# Glycine max SS – Sucrose synthase

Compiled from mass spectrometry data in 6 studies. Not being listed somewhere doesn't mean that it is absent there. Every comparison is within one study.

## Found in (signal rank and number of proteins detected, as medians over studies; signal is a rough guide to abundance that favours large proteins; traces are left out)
- radicle; #69 of 3100 (1 study)
- root; #270 of 5500 (1 study)
- seed; #1200 of 3500 (1 study)
- alternative protein food; #2800 of 4300 (1 study)

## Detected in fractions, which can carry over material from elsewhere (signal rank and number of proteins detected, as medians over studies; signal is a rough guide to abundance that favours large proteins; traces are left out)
- root nodule, mitochondria; #210 of 2600 (1 study)

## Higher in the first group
- first trifoliate leaves of soybean (Williams 82) seedlings grown hydroponically; low phosphate vs high phosphate: 3.2× (n=3)

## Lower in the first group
- roots including hypocotyl of 4-day-old soybean seedlings, cultivar Enrei; flooding (2 days) vs non-flooded, in wild type: 1.8× (n=3)